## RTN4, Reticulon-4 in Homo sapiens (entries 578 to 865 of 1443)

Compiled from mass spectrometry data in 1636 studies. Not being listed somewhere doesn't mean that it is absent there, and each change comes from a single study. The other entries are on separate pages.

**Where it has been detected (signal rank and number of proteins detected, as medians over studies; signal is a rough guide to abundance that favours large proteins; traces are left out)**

• ileum; rank 640 of 3500 (1 study)
• Ewing sarcoma cells; rank 910 of 7300 (1 study)
• endothelial cells; rank 550 of 2700 (2 studies, 64 to 1000)
• iPSC-derived macrophages; rank 730 of 4500 (4 studies, 140 to 1100)
• differentiated neurons; rank 610 of 3200 (1 study)
• melanoma tumor; rank 560 of 2700 (1 study)
• MKN cells; rank 510 of 2200 (1 study)
• HAP1 cells; rank 920 of 7100 (11 studies, middle half 640 to 1100)
• lens; rank 340 of 980 (1 study)
• A549-hACE2 cells; rank 900 of 6700 (1 study)
• HEK293 cells; rank 820 of 5500 (51 studies, middle half 580 to 1300)
• lateral ganglionic eminence; rank 310 of 770 (1 study)
• cerebral thrombus; rank 260 of 530 (1 study)
• DAOY cells; rank 850 of 5900 (2 studies, 280 to 1400)
• carotid artery; rank 520 of 2200 (1 study)
• UM-UC-3 cells; rank 720 of 4100 (2 studies, 320 to 1100)
• left atrial appendage; rank 520 of 2200 (1 study)
• Burkitt lymphoma tumor; rank 780 of 4900 (1 study)
• A549-ACE2 cells (Homo sapiens with Severe acute respiratory syndrome coronavirus 2); rank 850 of 5700 (3 studies, 170 to 1100)
• 293T cells (Homo sapiens with Severe acute respiratory syndrome coronavirus 2); rank 980 of 7600 (1 study)
• OCI-AML5 cells; rank 870 of 5900 (1 study)
• A549-ACE2 cells; rank 860 of 5700 (3 studies, 180 to 1000)
• KG-1a cells; rank 880 of 6000 (1 study)
• NCI-H838 cells; rank 640 of 3100 (1 study)
• HFFF-TERT fibroblasts (Homo sapiens with Human betaherpesvirus 5); rank 960 of 7000 (2 studies, 650 to 1300)
• Huh1 cells; rank 880 of 5900 (2 studies, 510 to 1300)
• iPSC-derived retinal pigment epithelium; rank 1000 of 7600 (1 study)
• SF188 cells; rank 610 of 2800 (1 study)
• trigeminal ganglion; rank 560 of 2300 (1 study)
• SET-2 cells; rank 890 of 5900 (1 study)
• NCH82 cells; rank 590 of 2600 (1 study)
• placental villi; rank 660 of 3200 (1 study)
• mitral valve; rank 510 of 1900 (2 studies, 480 to 540)
• MV4-11 cells; rank 940 of 6300 (6 studies, 400 to 3300)
• olfactory neuroepithelial cells; rank 650 of 2900 (1 study)
• A549 cells (Homo sapiens with Simian adenovirus Y25 with Severe acute respiratory syndrome coronavirus 2); rank 960 of 6400 (1 study)
• KM12 cells; rank 890 of 5500 (2 studies, 720 to 1100)
• HepaRG cells; rank 560 of 2200 (3 studies, 320 to 860)
• LUHMES cells; rank 830 of 4700 (2 studies, 650 to 1000)
• gastric tumor stroma; rank 480 of 1500 (1 study)
• HCC1937 cells; rank 770 of 4100 (1 study)
• pancreatic duct-like organoids; rank 870 of 5200 (2 studies, 240 to 1500)
• placenta; rank 540 of 2000 (2 studies, 500 to 580)
• Expi293F cells; rank 710 of 3400 (1 study)
• OE19 cells; rank 700 of 3200 (1 study)
• thyroid; rank 540 of 1900 (2 studies, 140 to 940)
• uterosacral ligament; rank 360 of 870 (1 study)
• fibroblasts (Homo sapiens with Murine respirovirus); rank 1100 of 7300 (1 study)
• naive pluripotent stem cells; rank 810 of 4300 (1 study)
• lymphoma cell lines; rank 1200 of 9100 (1 study)
• LS174T cells; rank 850 of 4700 (2 studies, 790 to 910)
• OCI-AML2 cells; rank 900 of 5200 (2 studies, 850 to 940)
• skin tumor; rank 730 of 3500 (2 studies, 310 to 1200)
• ascending colon; rank 590 of 2300 (1 study)
• anus; rank 630 of 2600 (1 study)
• SW620 cells; rank 890 of 5000 (6 studies, 570 to 1700)
• nasal epithelium ALI culture (Homo sapiens with Severe acute respiratory syndrome coronavirus 2); rank 820 of 4300 (1 study)
• VCaP cells; rank 990 of 6300 (2 studies, 200 to 1800)
• HL-60 cells; rank 770 of 3800 (5 studies, 200 to 1500)
• terminal ileum; rank 490 of 1500 (1 study)
• HFFF-TERT fibroblasts; rank 1000 of 6900 (2 studies, 850 to 1200)
• HFFF-TERT fibroblasts (Homo sapiens with Vaccinia virus); rank 1100 of 6900 (2 studies, 830 to 1300)
• metastatic tumor; rank 580 of 2100 (1 study)
• bronchoalveolar lavage fluid; rank 730 of 3300 (2 studies, 590 to 870)
• iPSC-derived neural stem cells (Homo sapiens with Dengue virus); rank 490 of 1500 (1 study)
• urothelial cells; rank 1100 of 7500 (1 study)
• CCRF-CEM cells; rank 780 of 3600 (1 study)
• ovary; rank 780 of 3600 (2 studies, 780 to 790)
• kidney cortex; rank 890 of 4600 (2 studies, 460 to 1300)
• alveolar type 2 epithelial cells; rank 660 of 2600 (1 study)
• HEL92.1.7 cells; rank 1000 of 5800 (1 study)
• RS4;11 cells; rank 1000 of 5800 (1 study)
• umbilical artery; rank 290 of 500 (1 study)
• EOL-1 cells; rank 1000 of 5900 (1 study)
• HepAD38 cells; rank 870 of 4400 (1 study)
• HSB-2 cells; rank 760 of 3300 (1 study)
• left ventricle; rank 930 of 5000 (5 studies, 690 to 1500)
• HLE-B3 cells; rank 900 of 4600 (1 study)
• choroid plexus organoids; rank 1000 of 6300 (1 study)
• WM-266-4 cells; rank 660 of 2500 (1 study)
• renal proximal tubular epithelial cells; rank 1200 of 7500 (1 study)
• pancreatic neuroendocrine neoplasm; rank 1100 of 7000 (1 study)
• lymph node perfusate; rank 510 of 1500 (1 study)
• 293T cells; rank 980 of 5400 (2 studies, 960 to 1000)
• LM2 cells; rank 1200 of 7400 (1 study)
• gastric tumor tissue; rank 520 of 1500 (1 study)
• nasal epithelium ALI culture; rank 880 of 4300 (1 study)
• CD4+ T cells; rank 970 of 5200 (4 studies, 450 to 1200)
• sonicate fluid; rank 590 of 1900 (2 studies, 490 to 680)
• iPSC-derived neural stem cells; rank 520 of 1500 (1 study)
• MCF-7 cells; rank 900 of 4400 (28 studies, middle half 610 to 1300)
• renal proximal tubular epithelial cells (Homo sapiens with BK polyomavirus); rank 1200 of 7500 (1 study)
• PEER cells; rank 800 of 3400 (1 study)
• peripheral blood mononuclear cells; rank 1100 of 5900 (5 studies, 250 to 2800)
• pelvis; rank 1000 of 5400 (1 study)
• SNU-C5 cells (Homo sapiens with Escherichia coli); rank 1300 of 9100 (1 study)
• SNU-C5 cells; rank 1200 of 8000 (1 study)
• TIG-3 cells; rank 1100 of 6700 (1 study)
• perirhinal cortex; rank 970 of 4900 (1 study)
• kidney tubules; rank 980 of 5000 (1 study)
• A431/CCKBR cells; rank 830 of 3500 (1 study)
• HPAC cells; rank 680 of 2400 (3 studies, 550 to 890)
• HEK293T cells; rank 1000 of 5300 (43 studies, middle half 660 to 1500)
• CHLA-266 cells; rank 730 of 2700 (1 study)
• LP-1 cells; rank 1300 of 8100 (1 study)
• GP2d cells; rank 1100 of 6200 (1 study)
• synovial membrane; rank 1200 of 7000 (1 study)
• Kasumi-1 cells; rank 1000 of 5200 (2 studies, 850 to 1200)
• SUM159PT cells; rank 1100 of 5600 (6 studies, 120 to 2200)
• HCA2 fibroblasts; rank 630 of 2000 (1 study)
• ALL-SIL cells; rank 820 of 3300 (1 study)
• SNU-475 cells; rank 460 of 1000 (1 study)
• urothelial cells (Homo sapiens with BK polyomavirus); rank 1200 of 7500 (1 study)
• placental villi (Homo sapiens with Zika virus); rank 810 of 3200 (1 study)
• medulloblastoma tumor; rank 1300 of 8300 (1 study)
• mammary xenograft tumor (Homo sapiens with Mus musculus); rank 1300 of 8100 (1 study)
• SU-DIPGXIII cells; rank 740 of 2600 (1 study)
• giant cell tumor of bone cells; rank 1200 of 7000 (1 study)
• tumor interstitial fluid; rank 680 of 2200 (1 study)
• MOLT-16 cells; rank 850 of 3400 (1 study)
• nasal mucosa; rank 720 of 2400 (2 studies, 520 to 920)
• fibroblasts (Homo sapiens with human cytomegalovirus); rank 1200 of 6600 (1 study)
• osteosarcoma cells; rank 1200 of 7100 (1 study)
• MDA-MB-436 cells; rank 600 of 1600 (1 study)
• KM12C cells; rank 1200 of 6800 (1 study)
• pancreatic stroma; rank 1100 of 5300 (1 study)
• B cells; rank 660 of 2000 (1 study)
• Hs 766T cells; rank 740 of 2400 (2 studies, 590 to 880)
• pancreas; rank 900 of 3600 (6 studies, 440 to 1300)
• OCI-AML3 cells; rank 1000 of 4300 (3 studies, 820 to 1200)
• iPSC-derived neural stem cells (Homo sapiens with Zika virus); rank 590 of 1500 (1 study)
• cortex-derived Silk-Ovarioids; rank 370 of 580 (1 study)
• P12-ICHIKAWA cells; rank 880 of 3300 (1 study)
• MDA-MB-415 cells; rank 980 of 4000 (1 study)
• stratum corneum; rank 910 of 3500 (1 study)
• low-grade serous ovarian carcinoma cell lines; rank 1100 of 5500 (1 study)
• BPH1 cells; rank 610 of 1600 (1 study)
• heart left ventricle; rank 1000 of 4300 (4 studies, 740 to 1800)
• T-ALL cells; rank 1100 of 4800 (2 studies, 190 to 2000)
• sperm; rank 1000 of 4500 (6 studies, 550 to 1800)
• SUIT-2 cells; rank 750 of 2300 (2 studies, 580 to 920)
• appendix; rank 710 of 2000 (1 study)
• olfactory mucosa; rank 910 of 3300 (1 study)
• teratoma; rank 920 of 3400 (1 study)
• SK-N-BE(2) cells; rank 1300 of 6600 (2 studies, 440 to 2100)
• ileal surface epithelium; rank 520 of 1100 (1 study)
• distal colon; rank 640 of 1600 (1 study)
• THP-1 cells (Homo sapiens with Semliki Forest virus); rank 1100 of 4900 (1 study)
• SCaBER cells; rank 1200 of 5400 (1 study)
• A431 cells; rank 1100 of 4400 (3 studies, 840 to 1700)
• proximal colon; rank 640 of 1600 (1 study)
• KM12SM cells; rank 1300 of 6700 (1 study)
• ovarian carcinoma; rank 1100 of 4400 (1 study)
• endometrium; rank 1000 of 4000 (1 study)
• urothelial tumor cells; rank 1000 of 3700 (1 study)
• LOUCY cells; rank 990 of 3600 (1 study)
• U937 cells; rank 1200 of 5400 (6 studies, 500 to 2100)
• HPB-ALL cells; rank 940 of 3200 (1 study)
• Merkel cell carcinoma xenograft tumor (Homo sapiens with Mus musculus); rank 1700 of 11000 (1 study)
• left ventricle myocardium; rank 860 of 2700 (3 studies, 550 to 880)
• vertebra bone marrow; rank 1200 of 5400 (1 study)
• AMO-1 cells; rank 1200 of 5300 (1 study)
• T47D cells; rank 1200 of 5200 (6 studies, 240 to 3200)
• internal thoracic artery endothelial cells; rank 920 of 3000 (1 study)
• MKL-1 cells (Homo sapiens with Merkel cell polyomavirus); rank 1100 of 3900 (1 study)
• OSU-CLL cells; rank 490 of 840 (1 study)
• CD8+ T cells; rank 820 of 2400 (4 studies, 720 to 900)
• mesangial cells; rank 1400 of 6800 (1 study)
• bone marrow reticulocytes; rank 700 of 1700 (1 study)
• urine; rank 800 of 2300 (2 studies, 350 to 1300)
• LNCaP cells; rank 1300 of 6000 (7 studies, 500 to 2200)
• dermal interstitial fluid; rank 610 of 1300 (1 study)
• NALM-6 cells; rank 1500 of 8100 (1 study)
• MOLT-4 cells; rank 1300 of 5600 (2 studies)
• surgical drain fluid; rank 710 of 1700 (1 study)
• jejunal enteroids; rank 1400 of 6700 (1 study)
• UPMM3 cells; rank 990 of 3200 (1 study)
• H292 cells; rank 720 of 1700 (1 study)
• skull bone marrow; rank 1200 of 4300 (1 study)
• BE(2)-C cells; rank 1300 of 5400 (2 studies, 380 to 2200)
• oocytes; rank 770 of 1900 (1 study)
• Ishikawa cells; rank 1300 of 5400 (2 studies, 420 to 2200)
• Purkinje cells; rank 1000 of 3400 (1 study)
• NCI-H292 cells; rank 800 of 2000 (1 study)
• jejunal enterocytes; rank 1400 of 6200 (1 study)
• activated CD4+ T cells; rank 1000 of 3400 (1 study)
• small airway; rank 920 of 2600 (1 study)
• Ramos cells; rank 1200 of 4500 (5 studies, 410 to 2000)
• blastocyst; rank 1400 of 5800 (1 study)
• SUP-T1 cells; rank 940 of 2700 (2 studies, 710 to 1200)
• MDA-MB-231-LM2 cells; rank 1400 of 5600 (1 study)
• SK-N-SH cells (Homo sapiens with Severe acute respiratory syndrome coronavirus 2); rank 1200 of 4600 (1 study)
• sural nerve; rank 550 of 920 (1 study)
• induced regulatory T cells; rank 1100 of 3500 (1 study)
• right ventricle myocardium; rank 940 of 2600 (1 study)
• KBM-7 cells; rank 1600 of 7500 (1 study)
• HaCaT cells; rank 920 of 2500 (9 studies, middle half 370 to 970)
• sputum; rank 860 of 2200 (2 studies, 660 to 1100)
• SW1463 cells; rank 1700 of 8600 (1 study)
• UPMM2 cells; rank 1000 of 3000 (1 study)
• skin dermal-epidermal junction; rank 560 of 920 (1 study)
• SW480 and SW620 cells; rank 1100 of 3700 (1 study)
• cartilage chondrocytes; rank 1000 of 3100 (1 study)
• reticulocytes; rank 640 of 1200 (1 study)
• SW48 cells; rank 1100 of 3400 (1 study)
• cervical squamous cell carcinoma cells; rank 1500 of 6300 (1 study)
• tubulointerstitium; rank 670 of 1300 (1 study)
• wound fluid; rank 520 of 750 (1 study)
• urothelial tumoroids; rank 1200 of 3800 (1 study)
• fibroblasts (Homo sapiens with Human betaherpesvirus 5); rank 1600 of 6900 (1 study)
• infected red blood cells (Plasmodium falciparum with Homo sapiens); rank 830 of 1900 (1 study)
• duodenum; rank 740 of 1500 (1 study)
• lymph node; rank 860 of 2000 (1 study)
• KARPAS-45 cells; rank 1100 of 3400 (1 study)
• bile; rank 870 of 2000 (2 studies, 540 to 1200)
• Ewing sarcoma xenograft tumors (Homo sapiens with Mus musculus); rank 1400 of 5600 (1 study)
• SEM cells; rank 1800 of 8100 (1 study)
• NCM460 cells; rank 720 of 1300 (1 study)
• rectal cancer; rank 1200 of 4000 (1 study)
• pelvis bone marrow; rank 1500 of 5500 (1 study)
• exocrine pancreas parenchyma; rank 1500 of 5900 (1 study)
• U1 cells (Homo sapiens with Human immunodeficiency virus 1); rank 1600 of 6400 (1 study)
• embryoid bodies; rank 1700 of 7200 (1 study)
• UPMD2 cells; rank 1100 of 3200 (1 study)
• GSC456 glioblastoma stem cells; rank 1700 of 7000 (1 study)
• AC16 cells (Homo sapiens with Severe acute respiratory syndrome coronavirus 2); rank 1300 of 4400 (1 study)
• gingival crevicular fluid (Homo sapiens with microbial community); rank 1000 of 2500 (1 study)
• decidua; rank 890 of 1900 (1 study)
• JeKo-1 cells; rank 1500 of 5500 (1 study)
• chronic lymphocytic leukemia cells; rank 1300 of 3800 (3 studies, 970 to 1500)
• NCI-H1568 cells; rank 1800 of 7200 (1 study)
• CD4+ CAR-T cells; rank 1500 of 5100 (1 study)
• hematopoietic stem cells; rank 1200 of 3500 (1 study)
• gastric tumor tissue immune cells; rank 860 of 1600 (1 study)
• honeycomb cyst airway; rank 1300 of 3500 (1 study)
• regulatory T cells; rank 1200 of 3100 (1 study)
• SK-N-BE(2)-C cells; rank 1500 of 4700 (1 study)
• brainstem organoids; rank 1200 of 3000 (1 study)
• HFFF2 cells; rank 1800 of 6700 (1 study)
• RPMI-8226 cells; rank 1700 of 6200 (2 studies, 420 to 3000)
• WaGa cells (Homo sapiens with Merkel cell polyomavirus); rank 1400 of 4200 (1 study)
• jejunal mucosa; rank 1800 of 6400 (1 study)
• 22Rv1 cells; rank 1600 of 5000 (6 studies, 290 to 4400)
• BeWo b30 cells; rank 1400 of 4000 (1 study)
• HK-2 cells (Homo sapiens with Severe acute respiratory syndrome coronavirus 2); rank 1500 of 4300 (1 study)
• IMR-90 cells; rank 2000 of 7500 (1 study)
• B-ALL cells; rank 970 of 1800 (1 study)
• Hs 578T cells; rank 1700 of 5600 (2 studies, 170 to 3200)
• CA1 region of hippocampus; rank 1700 of 5300 (1 study)
• PeTa cells; rank 1400 of 3700 (1 study)
• C1R cells; rank 1100 of 2200 (1 study)
• monocyte-derived mature dendritic cells; rank 1400 of 3900 (1 study)
• conventional CD4+ T cells; rank 1300 of 3000 (1 study)
• BT-474 cells; rank 1800 of 5800 (4 studies, 380 to 2500)
• VL-17A cells; rank 1900 of 6100 (1 study)
• CD4+CCR6+ T cells; rank 1700 of 5000 (1 study)
• CD8+ T cell clones; rank 1300 of 2800 (1 study)
• MCF7 and T47D cells; rank 2100 of 7400 (1 study)
• 92-1 cells; rank 1300 of 2900 (1 study)
• K029A cells; rank 2000 of 6600 (1 study)
• drain fluid; rank 940 of 1500 (1 study)
• lymphoblastoid cells; rank 1500 of 3600 (2 studies, 1400 to 1600)
• CD3+ T cells; rank 1400 of 3100 (1 study)
• LNCaP-abl cells; rank 1100 of 1900 (1 study)
• vertebra; rank 1900 of 5700 (1 study)
• air-liquid interface bronchial epithelial cultures (Homo sapiens with Rhinovirus C); rank 1100 of 1900 (1 study)
• PANC-1 and stellate cell co-culture; rank 1200 of 2200 (1 study)
• naive B cells; rank 1500 of 3300 (2 studies, 690 to 2300)
• skull; rank 1900 of 5100 (1 study)
• HFFF2 cells (Homo sapiens with Human betaherpesvirus 5); rank 2200 of 6800 (1 study)
• mature monocyte-derived dendritic cells; rank 1600 of 3800 (1 study)
• monocyte-derived mature dendritic cells (Homo sapiens with Human alphaherpesvirus 2); rank 1700 of 3900 (1 study)
• QBI-293 cells; rank 2300 of 7000 (1 study)
• skin-derived mast cells; rank 1700 of 4100 (1 study)
• pleura; rank 2100 of 5500 (1 study)
• myocardium; rank 1500 of 2800 (1 study)
• mature monocyte-derived dendritic cells (Homo sapiens with human herpesvirus 2); rank 1700 of 3800 (1 study)
• Flp-In 293 cells; rank 2400 of 7700 (1 study)
• CHME3 cells; rank 1700 of 3800 (1 study)
• tumor; rank 2200 of 6200 (1 study)
• NCI-H660 cells; rank 2800 of 9500 (1 study)
• cancer cell lines; rank 2500 of 6900 (2 studies, 510 to 4400)
• bone marrow leukemic blasts; rank 1400 of 2200 (1 study)
• RD cells (Homo sapiens with Enterovirus A71); rank 1500 of 2600 (1 study)
• thymus; rank 1700 of 3100 (1 study)
• MM.1S cells; rank 2300 of 5900 (7 studies, 640 to 4500)
• CD34+ hematopoietic stem/progenitor cells; rank 2600 of 7000 (1 study)
• LNCaP AI cells; rank 2600 of 6700 (1 study)